**HERC4 – HECT and RLD domain containing E3 ubiquitin protein ligase 4 in Sus scrofa [A0A287AP80]**

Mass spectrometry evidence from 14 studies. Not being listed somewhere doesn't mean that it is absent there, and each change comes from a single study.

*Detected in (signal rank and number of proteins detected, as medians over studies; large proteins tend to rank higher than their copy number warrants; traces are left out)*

pancreatic ductal organoids; no. 2000 of 8300 (1 study)
pituitary gland; no. 1800 of 6400 (1 study)
IPEC-J2 cells; no. 1200 of 2000 (1 study)
liver; no. 2100 of 5600 (1 study)
IPEC-J2 cells (Sus scrofa with Salmonella enterica); no. 1300 of 2100 (1 study)
skeletal muscle; no. 1600 of 3000 (1 study)
cerebral cortex; no. 2000 of 4600 (1 study)
caudate nucleus; no. 2100 of 5100 (1 study)
lung; no. 2000 of 4600 (1 study)
heart; no. 1500 of 2400 (1 study)
longissimus dorsi muscle; no. 2400 of 5100 (1 study)
heart left ventricle; no. 2200 of 3500 (1 study)
lung; no. 3000 of 6100 (1 study)
anterior pituitary cells; no. 3200 of 6400 (1 study)
pancreas; no. 3500 of 6500 (2 studies, 3200 to 3800)

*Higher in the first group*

6 months vs 0 months old, small-body Lijiang pigs [longissimus dorsi muscle of small-body Lijiang pigs]: 1.7x (n=3)